Title: Protein differences between formalin-fixed rat lung and kidney [1-259 of 2849]

Formalin-fixed, paraffin-embedded rat lung and kidney were processed with the same deparaffinisation and Heat n' Beat extraction. Both were then measured by label-free data-independent acquisition mass spectrometry. The comparison contrasts two organs with very different cell types and functions.

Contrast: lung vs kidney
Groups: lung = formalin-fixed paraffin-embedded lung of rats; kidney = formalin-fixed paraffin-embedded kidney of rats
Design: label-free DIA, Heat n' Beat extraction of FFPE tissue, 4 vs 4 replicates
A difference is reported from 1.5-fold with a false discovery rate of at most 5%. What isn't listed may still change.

Of 5101 proteins compared, 1372 were higher and 1477 lower in “lung” than in “kidney”.

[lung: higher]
Uteroglobin (Scgb1a1) [P17559] | 140-fold, 4/4 agree
Carboxylesterase 1D (Ces1d) [P16303] | 39-fold, 4/4 agree
Synemin (Synm) [G3V9G5] | 36-fold, 4/4 agree
Caveolin-1 (Cav1) [P41350] | 35-fold, 4/4 agree
Collagen alpha-5(VI) chain (Col6a5) [A0A8I5ZRM4] | 28-fold, 4/4 agree
Coagulation factor XIII A chain (F13a1) [G3V811] | 27-fold, 4/4 agree
Caveolae-associated protein 2 (Cavin2) [Q66H98] | 26-fold, 4/4 agree
Protein S100-A4 (S100a4) [P05942] | 24-fold, 4/4 agree
Dihydropyrimidinase-related protein 4 (Dpysl4) [Q62951] | 21-fold, 4/4 agree
Angiotensin-converting enzyme (Ace) [P47820] | 21-fold, 4/4 agree
Caveolae-associated protein 1 (Cavin1) [P85125] | 21-fold, 4/4 agree
Hemoglobin alpha, adult chain 3 (Hba-a3) [Q63910] | 21-fold, 4/4 agree
Carbonic anhydrase 1 (Ca1) [B0BNN3] | 21-fold, 4/4 agree
Periostin (Postn) [A0A0G2K692] | 20-fold, 4/4 agree
Hbb [A0A8I6AUL4] | 19-fold, 4/4 agree
Cytochrome P450 4B1 (Cyp4b1) [P15129] | 19-fold, 4/4 agree
Tropomodulin-2 (Tmod2) [P70566] | 19-fold, 3/3 agree
Calponin-1 (Cnn1) [Q08290] | 18-fold, 4/4 agree
PDZ and LIM domain protein 3 (Pdlim3) [D3ZFR7] | 18-fold, 4/4 agree
Integrin subunit alpha 8 (Itga8) [A0A8I5Y696] | 17-fold, 4/4 agree
Four and a half LIM domains protein 1 (Fhl1) [Q9WUH4] | 17-fold, 4/4 agree
Microfibril associated protein 4 (Mfap4) [G3V6A9] | 16-fold, 4/4 agree
Galectin-5 (Lgals5) [P47967] | 15-fold, 4/4 agree
Gda [A0A8I6AI81] | 15-fold, 4/4 agree
Tubulin polymerization-promoting protein (Tppp) [D3ZQL7] | 15-fold, 4/4 agree
Hbb-b1 [A0A1K0H3R5] | 15-fold, 4/4 agree
Fibulin-5 (Fbln5) [Q9WVH8] | 15-fold, 4/4 agree
Chloride intracellular channel protein 5 (Clic5) [Q9EPT8] | 15-fold, 4/4 agree
Mast cell protease 2 (Mcpt2) [P00770] | 15-fold, 4/4 agree
Hemoglobin alpha, adult chain 3 (Hba-a1) [A0A0A0MP82] | 15-fold, 4/4 agree
Chloride intracellular channel 3 (Clic3) [D3ZY91] | 14-fold, 4/4 agree
Collagen type VI alpha 6 chain (Col6a6) [D3ZL10] | 14-fold, 4/4 agree
EH domain-containing protein 2 (Ehd2) [Q4V8H8] | 14-fold, 4/4 agree
Pleckstrin (Plek) [Q4KM33] | 14-fold, 4/4 agree
Serum paraoxonase/lactonase 3 (Pon3) [Q68FP2] | 13-fold, 4/4 agree
Carboxylic ester hydrolase (Ces1dl1) [Q68G49] | 13-fold, 4/4 agree
Equilibrative nucleoside transporter 1 (Slc29a1) [O54698] | 13-fold, 4/4 agree
Homeodomain-only protein (Hopx) [Q78ZR5] | 12-fold, 4/4 agree
Mimecan (Ogn) [A0A1W2Q6Q0] | 12-fold, 4/4 agree
Ankyrin 1 (Ank1) [A0A8I5ZJ94] | 12-fold, 4/4 agree
Protein phosphatase 1 regulatory subunit 14A (Ppp1r14a) [Q99MC0] | 12-fold, 4/4 agree
Vimentin (Vim) [P31000] | 11-fold, 4/4 agree
Des [Q6P725] | 11-fold, 4/4 agree
Heat shock protein beta-1 (Hspb1) [G3V913] | 11-fold, 4/4 agree
Periplakin (Ppl) [D4A5T8] | 10-fold, 4/4 agree
Dynamin-1 (Dnm1) [P21575] | 10-fold, 4/4 agree
Protein S100-A6 (S100a6) [P05964] | 10-fold, 4/4 agree
Caveolae-associated protein 3 (Cavin3) [Q9Z1H9] | 10-fold, 4/4 agree
Phosphoglycerate mutase (Bpgm) [Q6P6G4] | 10-fold, 4/4 agree
Intercellular adhesion molecule 1 (Icam1) [Q00238] | 10-fold, 4/4 agree
von Willebrand factor (Vwf) [A0A8I6AF98] | 10-fold, 4/4 agree
Elastin (Eln) [Q99372] | 9.9-fold, 4/4 agree
Guanine deaminase (Gda) [Q9WTT6] | 9.9-fold, 4/4 agree
Band 3 anion transport protein (Slc4a1) [P23562] | 9.8-fold, 4/4 agree
Inositol 1,4,5-triphosphate receptor associated 1 (Irag1) [A0A8I6A064] | 9.6-fold, 4/4 agree
Thiol methyltransferase 1A (Tmt1a) [Q3KRE2] | 9.6-fold, 4/4 agree
MCC regulator of WNT signaling pathway (Mcc) [A0A0G2K098] | 9.4-fold, 4/4 agree
N-acetylated-alpha-linked acidic dipeptidase 2 (Naalad2) [D4A2Y7] | 9.3-fold, 4/4 agree
Spectrin beta chain (Sptb) [A0A8I6AWM3] | 9.2-fold, 4/4 agree
Thrombomodulin (Thbd) [O35370] | 9-fold, 4/4 agree
Phosphodiesterase (Pde5a) [A0A8I6GLL2] | 9-fold, 4/4 agree
PDZ and LIM domain protein 2 (Pdlim2) [Q6AYD6] | 8.9-fold, 4/4 agree
Collagen type V alpha 2 chain (Col5a2) [A0A8I6AII1] | 8.5-fold, 4/4 agree
Annexin A3 (Anxa3) [P14669] | 8.4-fold, 4/4 agree

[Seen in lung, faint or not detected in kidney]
Advanced glycosylation end product-specific receptor (Ager) [Q63495] | 4/4 replicates
Pulmonary surfactant-associated protein A (Sftpa1) [P08427] | 4/4 replicates
Myosin light chain 4 (Myl4) [P17209] | 4/4 replicates
G protein-coupled receptor, class C, group 5, member A (Gprc5a) [F7FKD0] | 4/4 replicates
Annexin A8 (Anxa8) [Q4FZU6] | 4/4 replicates
Aquaporin-5 (Aqp5) [P47864] | 4/4 replicates
Mast cell protease 8 (Mcpt8) [P97594] | 4/4 replicates
Pulmonary surfactant-associated protein D (Sftpd) [P35248] | 4/4 replicates
Platelet glycoprotein Ib alpha chain (Gp1ba) [D3ZQU7] | 4/4 replicates
Caveolin-2 (Cav2) [Q2IBC5] | 4/4 replicates
Protein S100-A8 (S100a8) [P50115] | 4/4 replicates
Akap5 [A0A8I6AK18] | 4/4 replicates
Surfactant protein C (Sftpc) [P11685] | 4/4 replicates
Plasma membrane ascorbate-dependent reductase CYBRD1 (Cybrd1) [Q5RKJ2] | 4/4 replicates
Platelet factor 4 (Pf4) [P06765] | 4/4 replicates
Neutrophilic granule protein (Ngp) [D3ZY96] | 4/4 replicates
Myosin-6 (Myh6) [A0A8I6A2T6] | 4/4 replicates
Platelet glycoprotein V (Gp5) [G3V9H9] | 4/4 replicates
Cytochrome P450 2C7 (Cyp2c7) [P05179] | 4/4 replicates
Transmembrane protein 100 (Tmem100) [Q569C0] | 4/4 replicates
Myoglobin (Mb) [Q9QZ76] | 4/4 replicates
Chymase (Cma1) [P50339] | 4/4 replicates
Glutathione peroxidase (Gpx2) [A0A0G2K278] | 4/4 replicates
Calcitonin gene-related peptide type 1 receptor (Calcrl) [Q63118] | 4/4 replicates
Troponin I, cardiac muscle (Tnni3) [P23693] | 4/4 replicates
SEC14-like lipid binding 4 (Sec14l4) [A0A0G2K7A8] | 4/4 replicates
Transmembrane and coiled-coil domain family 2 (Tmcc2) [D3ZE26] | 4/4 replicates
St6galnac2 [A0A8I6GLV1] | 4/4 replicates
Hba-a1 [A0A8I6AI13] | 4/4 replicates
MAGUK p55 subfamily member 2 (Mpp2) [D3ZAA9] | 4/4 replicates
Troponin T, cardiac muscle (Tnnt2) [P50753] | 4/4 replicates
Zinc transporter ZIP4 (Slc39a4) [A0JPN2] | 4/4 replicates
Platelet glycoprotein Ib beta chain (Gp1bb) [Q9JJM7] | 4/4 replicates
Elastase, neutrophil expressed (Elane) [D4A488] | 4/4 replicates
Lysosome-associated membrane glycoprotein 3 (Lamp3) [Q5XI99] | 4/4 replicates
Cysteine and glycine-rich protein 3 (Csrp3) [P50463] | 4/4 replicates
Tumor-associated calcium signal transducer 2 (Tacstd2) [Q6P9Z6] | 4/4 replicates
Eosinophil peroxidase (Epx) [D3ZSY4] | 4/4 replicates
Complement component C1q receptor (Cd93) [Q9ET61] | 4/4 replicates
Cystatin domain-containing protein (Stfa2l3) [A0A8I6GLK6] | 4/4 replicates
Solute carrier organic anion transporter family member (Slco2a1) [A0A0G2JV79] | 4/4 replicates
Microsomal glutathione S-transferase 2 (Mgst2) [A0A8I5ZLK2] | 4/4 replicates
Ras-related protein Rab-27A (Rab27a) [P23640] | 4/4 replicates
Myelin protein P0 (Mpz) [P06907] | 4/4 replicates
GTPase IMAP family member 8 (Gimap8) [Q4KLG2] | 4/4 replicates
Copine-2 (Cpne2) [A0A0G2K0K1] | 4/4 replicates
Mitochondria-eating protein (Spata18) [A0A0H2UHA4] | 4/4 replicates
AHNAK nucleoprotein 2 (Ahnak2) [A0A8I6AAE1] | 4/4 replicates
Cldn18 [A0A8I5Y8A8] | 4/4 replicates
Beta-adducin (Add2) [Q05764] | 4/4 replicates
Tyrosine-protein kinase Fyn (Fyn) [Q62844] | 4/4 replicates
Triggering receptor expressed on myeloid cells-like 1 (Treml1) [D3ZYT6] | 4/4 replicates
Latent-transforming growth factor beta-binding protein 2 (Ltbp2) [A0A0G2K1G5] | 4/4 replicates
Metalloproteinase inhibitor 3 (Timp3) [P48032] | 4/4 replicates
Mlf1 [A0A8I6AES2] | 4/4 replicates
Rho GTPase activating protein 31 (Arhgap31) [A0A8I6AML1] | 4/4 replicates
Granzyme A (Gzma) [G3V7E3] | 4/4 replicates
Visinin-like protein 1 (Vsnl1) [P62762] | 4/4 replicates
Tspan9 [A0A0G2JY11] | 4/4 replicates
NOVA alternative splicing regulator 2 (Nova2) [F1M4H5] | 4/4 replicates
Protein NDNF (Ndnf) [D4A6W5] | 4/4 replicates
Vascular endothelial growth factor receptor 2 (Kdr) [O08775] | 4/4 replicates
Monocyte differentiation antigen CD14 (Cd14) [Q63691] | 4/4 replicates
Perforin-1 (Prf1) [A0A8I5ZKR3] | 4/4 replicates
ADAM metallopeptidase with thrombospondin type 1 motif, 17 (Adamts17) [A0A8I5ZWR9] | 4/4 replicates

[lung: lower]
Glutathione hydrolase 1 proenzyme (Ggt1) [P07314] | 480-fold, 2/2 agree
Major urinary protein (P02761) | 280-fold, 4/4 agree
Fructose-1,6-bisphosphatase 1 (Fbp1) [P19112] | 230-fold, 4/4 agree
4-hydroxy-2-oxoglutarate aldolase, mitochondrial (Hoga1) [D4A2K1] | 170-fold, 4/4 agree
Regucalcin (Rgn) [Q03336] | 170-fold, 2/2 agree
Aldo-keto reductase family 7 member A3 (Akr7a3) [P38918] | 120-fold, 4/4 agree
2-iminobutanoate/2-iminopropanoate deaminase (Rida) [P52759] | 110-fold, 4/4 agree
S-methylmethionine--homocysteine S-methyltransferase BHMT2 (Bhmt2) [Q68FT5] | 110-fold, 3/3 agree
Glutamate--cysteine ligase catalytic subunit (Gclc) [P19468] | 95-fold, 4/4 agree
Glycine amidinotransferase, mitochondrial (Gatm) [P50442] | 84-fold, 4/4 agree
Low-density lipoprotein receptor-related protein 2 (Lrp2) [P98158] | 82-fold, 4/4 agree
Vil1 [B5DFA0] | 80-fold, 4/4 agree
Allograft inflammatory factor 1-like (Aif1l) [D3ZRD9] | 80-fold, 2/2 agree
Fructose-bisphosphate aldolase (Aldob) [Q66HT1] | 80-fold, 4/4 agree
Quinone oxidoreductase (Cryz) [Q6AYT0] | 79-fold, 4/4 agree
Anion exchange protein (Slc4a4) [A0A8L2QHQ0] | 73-fold, 2/2 agree
Broad substrate specificity ATP-binding cassette transporter ABCG2 (Abcg2) [Q80W57] | 61-fold, 3/3 agree
N-fatty-acyl-amino acid synthase/hydrolase PM20D1 (Pm20d1) [F1M0Q9] | 58-fold, 3/3 agree
Cystathionine gamma-lyase (Cth) [Q9EQS4] | 54-fold, 4/4 agree
Aminoacylase-1A (Acy1a) [Q6AYS7] | 53-fold, 4/4 agree
Pc [A0A8I6AH57] | 50-fold, 4/4 agree
Ketimine reductase mu-crystallin (Crym) [Q9QYU4] | 49-fold, 3/3 agree
Peroxisomal bifunctional enzyme (Ehhadh) [P07896] | 49-fold, 4/4 agree
Pyridine nucleotide-disulfide oxidoreductase domain-containing protein 2 (Pyroxd2) [Q68FT3] | 48-fold, 4/4 agree
Peroxisomal 2,4-dienoyl-CoA reductase [(3E)-enoyl-CoA-producing] (Decr2) [Q9Z2M4] | 45-fold, 4/4 agree
Glutamate--cysteine ligase regulatory subunit (Gclm) [P48508] | 43-fold, 4/4 agree
Alpha-methylacyl-CoA racemase (Amacr) [P70473] | 39-fold, 4/4 agree
Argininosuccinate synthase (Ass1) [P09034] | 39-fold, 4/4 agree
PDZK1-interacting protein 1 (Pdzk1ip1) [Q923S2] | 37-fold, 3/3 agree
Sodium/potassium-transporting ATPase subunit beta-1 (Atp1b1) [P07340] | 36-fold, 4/4 agree
N-acetyltaurine hydrolase (Pter) [Q63530] | 36-fold, 4/4 agree
N-acyl-aromatic-L-amino acid amidohydrolase (carboxylate-forming) (Acy3) [Q5M876] | 31-fold, 4/4 agree
Glutamine synthetase (Glul) [P09606] | 31-fold, 4/4 agree
Methylmalonate-semialdehyde/malonate-semialdehyde dehydrogenase [acylating], mitochondrial (Aldh6a1) [Q02253] | 30-fold, 4/4 agree
gamma-glutamylcyclotransferase (Ggct) [D3ZPV8] | 30-fold, 4/4 agree
Phenazine biosynthesis-like domain-containing protein (Pbld) [Q68G31] | 30-fold, 4/4 agree
Fumarylacetoacetase (Fah) [P25093] | 29-fold, 4/4 agree
Triokinase/FMN cyclase (Tkfc) [Q4KLZ6] | 27-fold, 4/4 agree
Glutathione synthetase (Gss) [P46413] | 27-fold, 4/4 agree
Choline dehydrogenase, mitochondrial (Chdh) [Q6UPE0] | 26-fold, 4/4 agree
Protein NDRG1 (Ndrg1) [Q6JE36] | 25-fold, 4/4 agree
Quinone oxidoreductase-like protein 2 (B0BNC9) | 25-fold, 2/2 agree
Enoyl-CoA delta isomerase 2 (Eci3) [Q5M884] | 25-fold, 4/4 agree
Sorbitol dehydrogenase (Sord) [P27867] | 23-fold, 4/4 agree
Threonine synthase-like 2 (Thnsl2) [A0A8L2Q4L2] | 23-fold, 4/4 agree
Hydroxylysine kinase (Hykk) [D3ZUX1] | 23-fold, 4/4 agree
Trimethyllysine dioxygenase, mitochondrial (Tmlhe) [Q91ZW6] | 23-fold, 4/4 agree
Carboxymethylenebutenolidase homolog (Cmbl) [Q7TP52] | 22-fold, 4/4 agree
Pterin-4-alpha-carbinolamine dehydratase (Pcbd1) [P61459] | 22-fold, 4/4 agree
Fatty acid-binding protein, heart (Fabp3) [P07483] | 21-fold, 4/4 agree
Cytochrome P450, family 4, subfamily a, polypeptide 3 (Cyp4a3) [D3ZHZ6] | 21-fold, 3/3 agree
Acyl-CoA dehydrogenase family, member 10 (Acad10) [A0A8I6A4Z6] | 21-fold, 4/4 agree
Dehydrogenase/reductase SDR family member 4 (Dhrs4) [Q8VID1] | 20-fold, 4/4 agree
Mitochondrial peptide methionine sulfoxide reductase (Msra) [Q923M1] | 20-fold, 4/4 agree
Kynurenine formamidase (Afmid) [M0RC77] | 20-fold, 4/4 agree
Propionate--CoA ligase (Acss2) [A0A8I6GJ11] | 20-fold, 4/4 agree
11-beta-hydroxysteroid dehydrogenase type 2 (Hsd11b2) [P50233] | 20-fold, 4/4 agree
Maltase-glucoamylase 2 (Mgam) [D3ZTX4] | 20-fold, 4/4 agree
Glutaryl-CoA dehydrogenase, mitochondrial (Gcdh) [A0A8I5ZN89] | 20-fold, 4/4 agree
D-beta-hydroxybutyrate dehydrogenase, mitochondrial (Bdh1) [P29147] | 20-fold, 4/4 agree
Phosphoserine aminotransferase (Psat1) [A0A0G2K931] | 20-fold, 4/4 agree
Oxaloacetate tautomerase FAHD1, mitochondrial (Fahd1) [Q6AYQ8] | 19-fold, 4/4 agree
Kynurenine--oxoglutarate transaminase 1 (Kyat1) [A0A8I6AEE2] | 19-fold, 4/4 agree
Beta-Ala-His dipeptidase (Cndp1) [Q66HG3] | 19-fold, 4/4 agree
Alpha-aminoadipic semialdehyde dehydrogenase (Aldh7a1) [Q64057] | 19-fold, 4/4 agree

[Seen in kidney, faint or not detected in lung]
2-Hydroxyacid oxidase 2 (Hao2) [Q07523] | 4/4 replicates
Kynurenine/alpha-aminoadipate aminotransferase, mitochondrial (Aadat) [Q64602] | 4/4 replicates
Alanine--glyoxylate aminotransferase 2, mitochondrial (Agxt2) [Q64565] | 4/4 replicates
Glutathione S-transferase alpha-1 (Gsta1) [P00502] | 4/4 replicates
Cytochrome P450 4A2 (Cyp4a2) [P20816] | 4/4 replicates
2-aminomuconic semialdehyde dehydrogenase (Aldh8a1) [D3ZXY4] | 4/4 replicates
Sulfotransferase 1C2A (Sult1c2a) [Q9WUW9] | 4/4 replicates
Amino acid transporter heavy chain SLC3A1 (Slc3a1) [Q64319] | 4/4 replicates
D-amino-acid oxidase (Dao) [O35078] | 4/4 replicates
Na(+)/H(+) exchange regulatory cofactor NHE-RF3 (Pdzk1) [Q9JJ40] | 4/4 replicates
Ketohexokinase (Khk) [Q02974] | 4/4 replicates
Cadherin-16 (Cdh16) [G3V7L4] | 4/4 replicates
Glycine N-acyltransferase (Glyat) [Q5PQT3] | 4/4 replicates
Homogentisate 1,2-dioxygenase (Hgd) [G3V6C2] | 4/4 replicates
Calbindin (Calb1) [P07171] | 4/4 replicates
Phosphoenolpyruvate carboxykinase, cytosolic [GTP] (Pck1) [P07379] | 4/4 replicates
Meprin A subunit beta (Mep1b) [P28826] | 4/4 replicates
Phenylalanine-4-hydroxylase (Pah) [P04176] | 4/4 replicates
Aldo-keto reductase family 1, member C13 (Akr1c13) [A0A8I6AD50] | 4/4 replicates
Dehydrogenase/reductase (SDR family) member 7 (Dhrs7l1) [Q6I7R1] | 4/4 replicates
Beta-ureidopropionase (Upb1) [Q03248] | 4/4 replicates
Dihydropyrimidinase (Dpys) [Q63150] | 4/4 replicates
Tubulointerstitial nephritis antigen-like (Tinag) [Q66HF6] | 4/4 replicates
V-type proton ATPase subunit a (Atp6v0a4) [D4A1H0] | 4/4 replicates
2-amino-3-carboxymuconate-6-semialdehyde decarboxylase (Acmsd) [Q8R5M5] | 4/4 replicates
Cubilin (Cubn) [O70244] | 4/4 replicates
Solute carrier family 22 member 6 (Slc22a6) [O35956] | 4/4 replicates
Aspartate dehydrogenase domain-containing protein (Aspdh) [Q5I0J9] | 4/4 replicates
4-aminobutyrate aminotransferase, mitochondrial (Abat) [P50554] | 4/4 replicates
Guanidino acid hydrolase, mitochondrial (Agmat) [Q0D2L3] | 4/4 replicates
N-acetyltransferase 8 (Nat8) [Q9QXT3] | 4/4 replicates
Solute carrier family 12 member 1 (Slc12a1) [P55016] | 4/4 replicates
Aldo-keto reductase family 1 member C3-like 1 (Akr1c3l1) [A0A8I5ZMV2] | 4/4 replicates
Gldc [A0A0G2JUZ5] | 4/4 replicates
Carbonic anhydrase (Ca12) [A0A8I6AH35] | 4/4 replicates
Sulfotransferase (Sult1c2) [A0A8I6ARK1] | 4/4 replicates
UDP-glucuronosyltransferase 1A1 (Ugt1a1) [Q64550] | 4/4 replicates
Cadherin-related family member 5 (Cdhr5) [A0A8I6ACD8] | 4/4 replicates
Kynurenine 3-monooxygenase (Kmo) [O88867] | 4/4 replicates
Sodium-dependent neutral amino acid transporter B(0)AT1 (Slc6a19) [Q2A865] | 4/4 replicates
Collectrin (Cltrn) [Q9ESG3] | 4/4 replicates
Arginase (Arg2) [G3V7H6] | 4/4 replicates
Spectrin beta chain, non-erythrocytic 2 (Sptbn2) [Q9QWN8] | 4/4 replicates
Alpha-aminoadipic semialdehyde synthase, mitochondrial (Aass) [A2VCW9] | 4/4 replicates
Cytochrome P450 4A12 (Cyp4a12) [P24464] | 4/4 replicates
Sodium/glucose cotransporter 2 (Slc5a2) [P53792] | 4/4 replicates
Sulfotransferase 1B1 (Sult1b1) [P52847] | 4/4 replicates
Dimethylaniline monooxygenase [N-oxide-forming] 4 (Fmo4) [Q8K4B7] | 4/4 replicates
Vacuolar proton pump subunit B (Atp6v1b1) [D3ZZS8] | 4/4 replicates
Metallothionein-2 (Mt2) [P04355] | 4/4 replicates
Iodotyrosine deiodinase 1 (Iyd) [Q5BK17] | 4/4 replicates
Alpha-2u globulin PGCL4 (Obp3) [Q78E14] | 4/4 replicates
Uromodulin (Umod) [A0A0G2JSP1] | 4/4 replicates
Succinyl-CoA:glutarate CoA-transferase (Sugct) [Q68FU4] | 4/4 replicates
Sodium-dependent phosphate transport protein 2A (Slc34a1) [Q06496] | 4/4 replicates
Retinol dehydrogenase 16 (Rdh16) [P50170] | 4/4 replicates
Aminoacylase-1B (Acy1b) [Q6PTT0] | 4/4 replicates
Major urinary protein 5 (Mup4l1) [A0A096MIX6] | 4/4 replicates
Calmodulin-like protein 4 (Calml4) [F7F9Q8] | 4/4 replicates
Protein amnionless (Amn) [D3ZFK9] | 4/4 replicates
N-acetyltransferase 8B (Nat8b) [Q9JIY6] | 4/4 replicates
Harmonin (Ush1c) [A0A8I5ZR66] | 4/4 replicates
Carboxylic ester hydrolase (Cesl1) [A0A8I6AQM1] | 4/4 replicates
Histamine N-methyltransferase (Hnmt) [Q01984] | 4/4 replicates
Tetratricopeptide repeat protein 36 (Ttc36) [Q66H45] | 4/4 replicates

Surfactant proteins A, C and D, aquaporin-5 and Ager were detected only in lung, and uteroglobin from club cells is strongly higher there. Kidney shows proximal tubule proteins such as megalin (Lrp2), Ggt1, Slc3a1 and cadherin-16. Haemoglobin and other blood proteins are higher in lung, probably because that tissue holds more blood.